**Schizosaccharomyces pombe Probable pyridoxal 5'-phosphate synthase subunit PDX1 (snz1)**

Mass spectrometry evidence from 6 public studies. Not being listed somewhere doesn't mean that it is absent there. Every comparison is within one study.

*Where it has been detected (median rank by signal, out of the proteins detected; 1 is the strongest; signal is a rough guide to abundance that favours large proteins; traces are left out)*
- cultured cells [rank 74 of 1800 (4 studies, 59 to 92)]

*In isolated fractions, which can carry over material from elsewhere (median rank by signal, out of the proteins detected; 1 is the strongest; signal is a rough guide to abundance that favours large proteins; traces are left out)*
- cultured cells, culture medium [rank 280 of 2800 (1 study)]

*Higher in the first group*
- phosphate starvation for 12 h vs phosphate-replete medium [culture medium of Schizosaccharomyces pombe cells grown in defined synthetic medium for 12 h]: 3.4× (n=3)

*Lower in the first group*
- thiamine (3 h, slp1 repression) vs no thiamine (3 h) [fission yeast p41-nmt1:slp1 cells grown in EMM]: 1.5× (n=4)
- thiamine (4 h, slp1 repression) vs 0 h [fission yeast p41-nmt1:slp1 cells grown in EMM]: 1.7× (n=4)
- thiamine (5 h, slp1 repression) vs 0 h [fission yeast p41-nmt1:slp1 cells grown in EMM]: 1.7× (n=4)
- thiamine (6 h, slp1 repression) vs 0 h [fission yeast p41-nmt1:slp1 cells grown in EMM]: 2.1× (n=4)
- phosphate-free medium for 8 h vs before starvation [Schizosaccharomyces pombe whole-cell lysates]: 1.5×
- phosphate-free medium for 12 h vs before starvation [Schizosaccharomyces pombe whole-cell lysates]: 1.7×
- phosphate-free medium for 24 h vs before starvation [Schizosaccharomyces pombe whole-cell lysates]: 1.9×